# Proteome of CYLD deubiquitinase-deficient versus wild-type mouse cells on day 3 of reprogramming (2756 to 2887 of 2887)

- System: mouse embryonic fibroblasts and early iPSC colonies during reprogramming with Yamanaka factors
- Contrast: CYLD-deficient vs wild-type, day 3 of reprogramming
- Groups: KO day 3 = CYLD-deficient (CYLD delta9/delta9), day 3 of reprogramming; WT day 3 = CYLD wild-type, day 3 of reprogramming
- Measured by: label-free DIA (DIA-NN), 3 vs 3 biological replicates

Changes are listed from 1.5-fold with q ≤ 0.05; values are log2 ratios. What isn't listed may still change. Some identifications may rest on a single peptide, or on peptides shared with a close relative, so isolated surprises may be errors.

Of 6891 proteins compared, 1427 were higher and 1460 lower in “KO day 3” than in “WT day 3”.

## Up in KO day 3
- Ermp1, Endoplasmic reticulum metallopeptidase 1  +0.6, q=0.0005
- Rbfa, Putative ribosome-binding factor A, mitochondrial  +0.6, q=0.0009
- Prorp, Mitochondrial ribonuclease P catalytic subunit  +0.6, q=0.01
- Fkbp8, Peptidyl-prolyl cis-trans isomerase FKBP8  +0.6, q=0.005
- Akr1b10, Aldo-keto reductase family 1, member B10 (aldose reductase)  +0.6, q=0.006
- Rbmxl1, RNA binding motif protein, X-linked-like-1  +0.6, q=0.001
- Hsd17b4, Peroxisomal multifunctional enzyme type 2  +0.6, q=0.002
- Tufm, Elongation factor Tu, mitochondrial  +0.6, q=0.001
- Hspa5, Endoplasmic reticulum chaperone BiP  +0.6, q=0.001
- Gosr1, Golgi SNAP receptor complex member 1  +0.6, q=0.001
- Tacc1, Transforming acidic coiled-coil-containing protein 1  +0.6, q=0.002
- Pex11b, Peroxisomal membrane protein 11B  +0.6, q=0.001
- Pofut1, GDP-fucose protein O-fucosyltransferase 1  +0.6, q=0.007
- Kras/Hras, GTPase KRas  +0.6, q=0.02
- Cltb, Clathrin light chain B  +0.6, q=0.02
- Atp5pb, ATP synthase peripheral stalk subunit b, mitochondrial  +0.6, q=0.002
- Hyal2, Hyaluronidase-2  +0.6, q=0.008
- Mrpl21, Large ribosomal subunit protein bL21m  +0.6, q=0.002
- Bcl7c, B-cell CLL/lymphoma 7 protein family member C  +0.6, q=0.003
- Zfpl1, Zinc finger protein-like 1  +0.6, q=0.007
- Arl8b, ADP-ribosylation factor-like protein 8B  +0.6, q=0.03
- Epha2, Ephrin type-A receptor 2  +0.6, q=0.001
- Stx7, Syntaxin-7  +0.6, q=0.002
- Slc4a2, Anion exchange protein 2  +0.6, q=0.01
- Gnl2, Nucleolar GTP-binding protein 2  +0.6, q=0.001
- Mavs, Mitochondrial antiviral-signaling protein  +0.6, q=0.002
- Tomm70, Mitochondrial import receptor subunit TOM70  +0.6, q=0.0007
- Mrps6, Small ribosomal subunit protein bS6m  +0.6, q=0.0005
- Uhrf1, E3 ubiquitin-protein ligase UHRF1  +0.6, q=0.004
- 4931408C20Rik, RIKEN cDNA 4931408C20 gene  +0.6, q=0.002
- Stoml2, Stomatin-like protein 2, mitochondrial  +0.6, q=0.0007
- Nomo1, BOS complex subunit NOMO1  +0.6, q=0.001
- Lpgat1, Acyl-CoA:lysophosphatidylglycerol acyltransferase 1  +0.6, q=0.01
- Ebag9, Receptor-binding cancer antigen expressed on SiSo cells  +0.6, q=0.004
- Hnrnpc, Heterogeneous nuclear ribonucleoproteins C1/C2  +0.6, q=0.007
- Mrps5, Small ribosomal subunit protein uS5m  +0.6, q=0.0005
- Pnpt1, Polyribonucleotide nucleotidyltransferase 1, mitochondrial  +0.6, q=0.0005
- Rbm14, RNA-binding protein 14  +0.6, q=0.0006
- Cop1, E3 ubiquitin-protein ligase COP1  +0.6, q=0.02
- Scamp2, Secretory carrier-associated membrane protein 2  +0.6, q=0.002
- Ndufa10, NADH dehydrogenase [ubiquinone] 1 alpha subcomplex subunit 10, mitochondrial  +0.6, q=0.001
- Nup37, Nucleoporin Nup37  +0.6, q=0.002
- Atad3a, ATPase family AAA domain-containing protein 3A  +0.6, q=0.001
- Zfyve27, Protrudin  +0.6, q=0.03
- Banf1, Barrier-to-autointegration factor  +0.6, q=0.004
- Tmem201, Transmembrane protein 201  +0.6, q=0.008
- Tex10, Testis-expressed protein 10  +0.6, q=0.002
- Pla2g15, Lysosomal phospholipase A and acyltransferase  +0.6, q=0.03
- Tamm41, Phosphatidate cytidylyltransferase, mitochondrial  +0.6, q=0.001
- Gramd4, GRAM domain-containing protein 4  +0.6, q=0.004
- Cd151, CD151 antigen  +0.6, q=0.008
- Clcn5, H(+)/Cl(-) exchange transporter 5  +0.6, q=0.001
- Tsfm, Elongation factor Ts, mitochondrial  +0.6, q=0.0009
- Acot13, Acyl-coenzyme A thioesterase 13  +0.6, q=0.001
- Npm3, Nucleoplasmin-3  +0.6, q=0.01
- Mcur1, Mitochondrial calcium uniporter regulator 1  +0.6, q=0.04
- Mipep, Mitochondrial intermediate peptidase  +0.6, q=0.002
- Fcf1, rRNA-processing protein FCF1 homolog  +0.6, q=0.001
- Dnaja3, DnaJ homolog subfamily A member 3, mitochondrial  +0.6, q=0.0005
- Pde8a, High affinity cAMP-specific and IBMX-insensitive 3',5'-cyclic phosphodiesterase 8A  +0.6, q=0.01
- B4galt1, Beta-1,4-galactosyltransferase 1  +0.6, q=0.008
- Ddx51, ATP-dependent RNA helicase DDX51  +0.6, q=0.005
- Slc1a4, Neutral amino acid transporter A  +0.6, q=0.01
- Polr1e, DNA-directed RNA polymerase I subunit RPA49  +0.6, q=0.003

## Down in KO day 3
- Ndc80, Kinetochore protein NDC80 homolog  -0.6, q=0.005
- Homer2, Homer protein homolog 2  -0.6, q=0.04
- Ercc4, DNA repair endonuclease XPF  -0.6, q=0.002
- Mthfd1, C-1-tetrahydrofolate synthase, cytoplasmic  -0.6, q=0.004
- Prex1, Phosphatidylinositol 3,4,5-trisphosphate-dependent Rac exchanger 1 protein  -0.6, q=0.004
- Ncapd2, Condensin complex subunit 1  -0.6, q=0.002
- Cdk2, Cyclin-dependent kinase 2  -0.6, q=0.007
- Nufip2, FMR1-interacting protein NUFIP2  -0.6, q=0.004
- Cct5, T-complex protein 1 subunit epsilon  -0.6, q=0.03
- Kif13b, Kinesin family member 13B  -0.6, q=0.004
- Pold3, DNA polymerase delta subunit 3  -0.6, q=0.005
- Xrcc6, X-ray repair cross-complementing protein 6  -0.6, q=0.002
- Adk, Adenosine kinase  -0.6, q=0.0007
- Uchl5, Ubiquitin carboxyl-terminal hydrolase isozyme L5  -0.6, q=0.005
- Mark4, MAP/microtubule affinity-regulating kinase 4  -0.6, q=0.02
- Rock2, Rho-associated protein kinase 2  -0.6, q=0.0005
- Otub1, Ubiquitin thioesterase OTUB1  -0.6, q=0.0007
- Cope, Coatomer subunit epsilon  -0.6, q=0.008
- Zc3h15, Zinc finger CCCH domain-containing protein 15  -0.6, q=0.001
- Psma5, Proteasome subunit alpha type-5  -0.6, q=0.0008
- Scaf8, SR-related and CTD-associated factor 8  -0.6, q=0.002
- Bccip, BRCA2 and CDKN1A-interacting protein  -0.6, q=0.004
- Ddx6, Probable ATP-dependent RNA helicase DDX6  -0.6, q=0.0007
- Lsm6, U6 snRNA-associated Sm-like protein LSm6  -0.6, q=0.002
- Rpl22l1, Ribosomal protein eL22-like 1  -0.6, q=0.006
- Pola2, DNA polymerase alpha subunit B  -0.6, q=0.004
- Ptpn23, Tyrosine-protein phosphatase non-receptor type 23  -0.6, q=0.0007
- Ppp1r18, Phostensin  -0.6, q=0.001
- Pdcd6ip, Programmed cell death 6-interacting protein  -0.6, q=0.002
- Rock1, Rho-associated protein kinase 1  -0.6, q=0.002
- Naa12, N-terminal amino-acid N(alpha)-acetyltransferase NatA  -0.6, q=0.001
- Msn, Moesin  -0.6, q=0.001
- Pacs1, Phosphofurin acidic cluster sorting protein 1  -0.6, q=0.001
- Ctif, CBP80/20-dependent translation initiation factor  -0.6, q=0.03
- Dcaf1, DDB1- and CUL4-associated factor 1  -0.6, q=0.004
- Wdfy3, WD repeat and FYVE domain-containing protein 3  -0.6, q=0.007
- Kin, DNA/RNA-binding protein KIN17  -0.6, q=0.01
- Crkl, Crk-like protein  -0.6, q=0.003
- Dhx34, Probable ATP-dependent RNA helicase DHX34  -0.6, q=0.008
- Mtmr3, Phosphatidylinositol-3,5-bisphosphate 3-phosphatase MTMR3  -0.6, q=0.01
- Cops7b, COP9 signalosome complex subunit 7b  -0.6, q=0.004
- Actr2, Actin-related protein 2  -0.6, q=0.002
- Elp1, Elongator complex protein 1  -0.6, q=0.0009
- Grb2, Growth factor receptor-bound protein 2  -0.6, q=0.004
- Rtel1, Regulator of telomere elongation helicase 1  -0.6, q=0.01
- Capn6, Calpain-6  -0.6, q=0.03
- Ppp2r1a/Ppp2r1b, Serine/threonine-protein phosphatase 2A 65 kDa regulatory subunit A alpha isoform  -0.6, q=0.004
- Reps1, RalBP1-associated Eps domain-containing protein 1  -0.6, q=0.005
- Mindy1, Ubiquitin carboxyl-terminal hydrolase MINDY-1  -0.6, q=0.002
- Gspt2/Gspt1, Eukaryotic peptide chain release factor GTP-binding subunit ERF3B  -0.6, q=0.002
- Psma6, Proteasome subunit alpha type-6  -0.6, q=0.003
- Strap, Serine-threonine kinase receptor-associated protein  -0.6, q=0.01
- Ercc1, DNA excision repair protein ERCC-1  -0.6, q=0.006
- Cep170, Centrosomal protein of 170 kDa  -0.6, q=0.002
- Ube3a, Ubiquitin-protein ligase E3A  -0.6, q=0.001
- Cwf19l1, CWF19-like protein 1  -0.6, q=0.003
- Ttll12, Tubulin--tyrosine ligase-like protein 12  -0.6, q=0.003
- Ppp2r2a, Serine/threonine-protein phosphatase 2A 55 kDa regulatory subunit B alpha isoform  -0.6, q=0.0008
- Nck1, SH2/SH3 adapter protein Nck1  -0.6, q=0.006
- Helz, Probable helicase with zinc finger domain  -0.6, q=0.02
- Fhip1b, FHF complex subunit HOOK-interacting protein 1B  -0.6, q=0.02
- Wdr45, WD repeat domain phosphoinositide-interacting protein 4  -0.6, q=0.02
- Huwe1, E3 ubiquitin-protein ligase HUWE1  -0.6, q=0.0004
- Sh2b1, SH2B adapter protein 1  -0.6, q=0.01
- Itch, E3 ubiquitin-protein ligase Itchy  -0.6, q=0.0009
- Acaca, Acetyl-CoA carboxylase 1  -0.6, q=0.004
- Xpo4, Exportin-4  -0.6, q=0.001
- Tubb5/Tubb2a/Tubb2b/…, Tubulin beta-5 chain  -0.6, q=0.004